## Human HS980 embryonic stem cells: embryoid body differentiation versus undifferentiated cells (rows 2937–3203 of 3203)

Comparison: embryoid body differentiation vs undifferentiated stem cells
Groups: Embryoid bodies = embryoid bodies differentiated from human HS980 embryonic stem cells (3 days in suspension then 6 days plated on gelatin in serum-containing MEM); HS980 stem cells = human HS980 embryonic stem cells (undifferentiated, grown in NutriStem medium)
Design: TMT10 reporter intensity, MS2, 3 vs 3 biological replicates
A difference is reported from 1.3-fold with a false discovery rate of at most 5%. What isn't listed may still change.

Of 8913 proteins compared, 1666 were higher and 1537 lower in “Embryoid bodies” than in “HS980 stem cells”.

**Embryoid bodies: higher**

| Gene | Fold change | Replicates agreeing |
| --- | --- | --- |
| ACSS2 | 1.3x | 3/3 |
| COG5 | 1.3x | 3/3 |
| SNF8 | 1.3x | 3/3 |
| SZT2 | 1.3x | 3/3 |
| FAM118A | 1.3x | 3/3 |
| ILK | 1.3x | 3/3 |
| ATP6V1E1 | 1.3x | 3/3 |
| PPM1L | 1.3x | 3/3 |
| PDE7A | 1.3x | 3/3 |
| PEF1 | 1.3x | 3/3 |
| JTB | 1.3x | 3/3 |
| MFAP2 | 1.3x | 3/3 |
| SCAF11 | 1.3x | 3/3 |
| MCFD2 | 1.3x | 3/3 |
| FAM169A | 1.3x | 3/3 |
| RALY | 1.3x | 3/3 |
| GON7 | 1.3x | 3/3 |
| CCDC18 | 1.3x | 3/3 |
| ENDOD1 | 1.3x | 3/3 |
| MIGA1 | 1.3x | 3/3 |
| TMEM120B | 1.3x | 3/3 |
| DCTD | 1.3x | 3/3 |
| RAP1A | 1.3x | 3/3 |
| ARPC1B | 1.3x | 3/3 |
| RIMS2 | 1.3x | 3/3 |
| ERP44 | 1.3x | 3/3 |
| AGL | 1.3x | 3/3 |
| ADGRL2 | 1.3x | 3/3 |
| SIK2 | 1.3x | 3/3 |
| MYO1B | 1.3x | 3/3 |
| VAV2 | 1.3x | 3/3 |
| FURIN | 1.3x | 3/3 |
| GPRC5C | 1.3x | 3/3 |
| VAC14 | 1.3x | 3/3 |
| DIP2A | 1.3x | 3/3 |
| TM7SF2 | 1.3x | 3/3 |
| ZFX/ZFY | 1.3x | 3/3 |
| FBXW8 | 1.3x | 3/3 |
| NAPB | 1.3x | 3/3 |
| SLC16A1 | 1.3x | 3/3 |
| PUS10 | 1.3x | 3/3 |
| TEX264 | 1.3x | 3/3 |
| PTGR1 | 1.3x | 3/3 |
| CLIC6 | 1.3x | 3/3 |
| CUEDC1 | 1.3x | 3/3 |
| TAOK3 | 1.3x | 3/3 |
| MTFR1L | 1.3x | 3/3 |
| H1-2 | 1.3x | 3/3 |
| RBMS2 | 1.3x | 3/3 |
| ZKSCAN1 | 1.3x | 3/3 |
| GNAI1 | 1.3x | 3/3 |
| CD46 | 1.3x | 3/3 |
| SNX4 | 1.3x | 3/3 |
| EPS8 | 1.3x | 3/3 |
| BCKDHA | 1.3x | 3/3 |
| RAB14 | 1.3x | 3/3 |
| SMAP2 | 1.3x | 3/3 |
| KCTD18 | 1.3x | 3/3 |
| RIMOC1 | 1.3x | 3/3 |
| MBOAT2 | 1.3x | 3/3 |
| EPCAM | 1.3x | 3/3 |
| UPP1 | 1.3x | 3/3 |
| ZNF362 | 1.3x | 3/3 |
| CTH | 1.3x | 3/3 |
| NCOA6 | 1.3x | 3/3 |
| PRR5-ARHGAP8 | 1.3x | 3/3 |
| ST14 | 1.3x | 3/3 |
| RAB23 | 1.3x | 3/3 |
| GSS | 1.3x | 3/3 |
| RAP2B | 1.3x | 3/3 |
| RGMB | 1.3x | 3/3 |
| TTC12 | 1.3x | 3/3 |
| TBC1D9B | 1.3x | 3/3 |
| NCCRP1 | 1.3x | 3/3 |
| INPPL1 | 1.3x | 3/3 |
| CIB1 | 1.3x | 3/3 |
| EXOC8 | 1.3x | 3/3 |
| AFDN | 1.3x | 3/3 |
| MECP2 | 1.3x | 3/3 |
| HDAC6 | 1.3x | 3/3 |
| RUNX1 | 1.3x | 3/3 |
| AFAP1 | 1.3x | 3/3 |
| RASAL2 | 1.3x | 3/3 |
| ENTPD7 | 1.3x | 3/3 |
| BDH2 | 1.3x | 3/3 |
| DMD | 1.3x | 3/3 |
| ACYP1 | 1.3x | 3/3 |
| LRRFIP1 | 1.3x | 3/3 |
| SHROOM2 | 1.3x | 3/3 |
| SLC1A4 | 1.3x | 3/3 |
| ZCCHC17 | 1.3x | 3/3 |
| GNA12 | 1.3x | 3/3 |
| CRYZL1 | 1.3x | 3/3 |
| AHCYL1 | 1.3x | 3/3 |
| AKR1C1 | 1.3x | 3/3 |
| POLI | 1.3x | 3/3 |
| RNF31 | 1.3x | 3/3 |
| SLC5A6 | 1.3x | 3/3 |
| VPS16 | 1.3x | 3/3 |
| GIT2 | 1.3x | 3/3 |
| RNF185 | 1.3x | 3/3 |
| ZC2HC1A | 1.3x | 3/3 |
| LIMS1 | 1.3x | 3/3 |
| CAPN1 | 1.3x | 3/3 |
| ZC3H11A | 1.3x | 3/3 |
| MTIF3 | 1.3x | 3/3 |
| GPD1L | 1.3x | 3/3 |
| SLC2A12 | 1.3x | 3/3 |
| ACOX3 | 1.3x | 3/3 |
| MBTPS1 | 1.3x | 3/3 |
| TPM4 | 1.3x | 3/3 |
| LYPLA2 | 1.3x | 3/3 |
| CES2 | 1.3x | 3/3 |
| XRCC4 | 1.3x | 3/3 |
| HDGF | 1.3x | 3/3 |
| SFN | 1.3x | 3/3 |
| SEPTIN2 | 1.3x | 3/3 |
| RAB9A | 1.3x | 3/3 |
| THBS1 | 1.3x | 3/3 |
| HAAO | 1.3x | 3/3 |
| MANEA | 1.3x | 3/3 |
| ATP7A | 1.3x | 3/3 |
| PLBD1 | 1.3x | 3/3 |
| SMPD2 | 1.3x | 3/3 |
| ZNF430 | 1.3x | 3/3 |
| ATP6V1A | 1.3x | 3/3 |
| VRK3 | 1.3x | 3/3 |
| PDLIM1 | 1.3x | 3/3 |
| PPP2CB | 1.3x | 3/3 |
| SRSF8 | 1.3x | 3/3 |
| CRB2 | 1.3x | 3/3 |
| PHKA1 | 1.3x | 3/3 |
| VPS37C | 1.3x | 3/3 |
| ABCC4 | 1.3x | 3/3 |
| BLOC1S1 | 1.3x | 3/3 |
| METTL14 | 1.3x | 3/3 |
| STK4 | 1.3x | 3/3 |
| KIFAP3 | 1.3x | 3/3 |
| ZBTB7B | 1.3x | 3/3 |
| SYNPO2 | 1.3x | 3/3 |
| GOLGA2 | 1.3x | 3/3 |
| NAT1 | 1.3x | 3/3 |
| GANC | 1.3x | 3/3 |
| TOR1AIP1 | 1.3x | 3/3 |
| NEK6 | 1.3x | 3/3 |
| CDAN1 | 1.3x | 3/3 |
| IKBKB | 1.3x | 3/3 |
| LGMN | 1.3x | 3/3 |
| SLC12A4 | 1.3x | 3/3 |
| NBEAL1 | 1.3x | 3/3 |
| SNX30 | 1.3x | 3/3 |
| CLSTN1 | 1.3x | 3/3 |
| CC2D1B | 1.3x | 3/3 |
| NCALD | 1.3x | 3/3 |
| LZIC | 1.3x | 3/3 |
| KYAT3 | 1.3x | 3/3 |
| STK3 | 1.3x | 3/3 |
| MAP4K2 | 1.3x | 3/3 |
| GRK6 | 1.3x | 3/3 |
| CALB2 | 1.3x | 3/3 |
| GNAS | 1.3x | 3/3 |
| NAA30 | 1.3x | 3/3 |
| SPTAN1 | 1.3x | 3/3 |
| ADGRE5 | 1.3x | 3/3 |
| TDG | 1.3x | 3/3 |
| RNASEL | 1.3x | 3/3 |
| NRP2 | 1.3x | 3/3 |
| YDJC | 1.3x | 3/3 |
| ERBIN | 1.3x | 3/3 |
| DCP1A | 1.3x | 3/3 |
| ATP1B1 | 1.3x | 3/3 |
| WDR89 | 1.3x | 3/3 |
| BBS1 | 1.3x | 3/3 |
| ABHD2 | 1.3x | 3/3 |
| HEATR5B | 1.3x | 3/3 |
| SP110 | 1.3x | 3/3 |
| PSAP | 1.3x | 3/3 |
| RAB2A | 1.3x | 3/3 |
| LBR | 1.3x | 3/3 |
| EFS | 1.3x | 3/3 |
| PSPC1 | 1.3x | 3/3 |
| ZNF652 | 1.3x | 3/3 |
| PARP9 | 1.3x | 3/3 |
| ITFG1 | 1.3x | 3/3 |
| NAPA | 1.3x | 3/3 |
| TAPT1 | 1.3x | 3/3 |
| SLC25A40 | 1.3x | 3/3 |
| HPF1 | 1.3x | 3/3 |
| MOSPD1 | 1.3x | 3/3 |
| NFIC | 1.3x | 3/3 |
| ARPC2 | 1.3x | 3/3 |
| SORT1 | 1.3x | 3/3 |
| NTAQ1 | 1.3x | 3/3 |
| ABHD17C | 1.3x | 3/3 |
| GCAT | 1.3x | 3/3 |
| NPTN | 1.3x | 3/3 |
| PCIF1 | 1.3x | 3/3 |
| VMA22 | 1.3x | 3/3 |

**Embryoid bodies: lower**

| Gene | Fold change | Replicates agreeing |
| --- | --- | --- |
| AARS1 | 1.3x | 3/3 |
| ARHGEF16 | 1.3x | 3/3 |
| G6PC3 | 1.3x | 3/3 |
| LMCD1 | 1.3x | 3/3 |
| GLRX3 | 1.3x | 3/3 |
| CLIP2 | 1.3x | 3/3 |
| RPSA | 1.3x | 3/3 |
| SEMA4D | 1.3x | 3/3 |
| RNF2 | 1.3x | 3/3 |
| ESRP1 | 1.3x | 3/3 |
| SORD | 1.3x | 3/3 |
| GMPS | 1.3x | 3/3 |
| TMEM97 | 1.3x | 3/3 |
| SPOUT1 | 1.3x | 3/3 |
| RPS14 | 1.3x | 3/3 |
| NACA | 1.3x | 3/3 |
| EEF1B2 | 1.3x | 3/3 |
| ZNF532 | 1.3x | 3/3 |
| RRN3 | 1.3x | 3/3 |
| RPL23A | 1.3x | 3/3 |
| NQO2 | 1.3x | 3/3 |
| ZRSR2 | 1.3x | 3/3 |
| RNF145 | 1.3x | 3/3 |
| MND1 | 1.3x | 3/3 |
| MORC2 | 1.3x | 3/3 |
| DHX57 | 1.3x | 3/3 |
| SNTB1 | 1.3x | 3/3 |
| TTYH3 | 1.3x | 3/3 |
| CTBP2 | 1.3x | 3/3 |
| STK11 | 1.3x | 3/3 |
| RPL23 | 1.3x | 3/3 |
| EYA3 | 1.3x | 3/3 |
| FPGS | 1.3x | 3/3 |
| CRIPT | 1.3x | 3/3 |
| MALSU1 | 1.3x | 3/3 |
| AMBRA1 | 1.3x | 3/3 |
| SPOP | 1.3x | 3/3 |
| IFNGR1 | 1.3x | 3/3 |
| EEF1D | 1.3x | 3/3 |
| ORC2 | 1.3x | 3/3 |
| LIPA | 1.3x | 3/3 |
| IPO7 | 1.3x | 3/3 |
| PAGR1 | 1.3x | 3/3 |
| ATG101 | 1.3x | 3/3 |
| PTPN9 | 1.3x | 3/3 |
| CREBZF | 1.3x | 3/3 |
| RRP9 | 1.3x | 3/3 |
| UIMC1 | 1.3x | 3/3 |
| RAD51AP1 | 1.3x | 3/3 |
| NAA40 | 1.3x | 3/3 |
| DDX55 | 1.3x | 3/3 |
| CCT4 | 1.3x | 3/3 |
| MRPS2 | 1.3x | 3/3 |
| UNC119B | 1.3x | 3/3 |
| TOP3A | 1.3x | 3/3 |
| OGT | 1.3x | 3/3 |
| RABAC1 | 1.3x | 3/3 |
| TRIM65 | 1.3x | 3/3 |
| FXR1 | 1.3x | 3/3 |
| FTSJ3 | 1.3x | 3/3 |
| SMG6 | 1.3x | 3/3 |
| LIN7A | 1.3x | 3/3 |
| THUMPD3 | 1.3x | 3/3 |
| CEP170 | 1.3x | 3/3 |
| CHD8 | 1.3x | 3/3 |
| XPO5 | 1.3x | 3/3 |
| NAA16 | 1.3x | 3/3 |
| PRPSAP2 | 1.3x | 3/3 |
| CIT | 1.3x | 3/3 |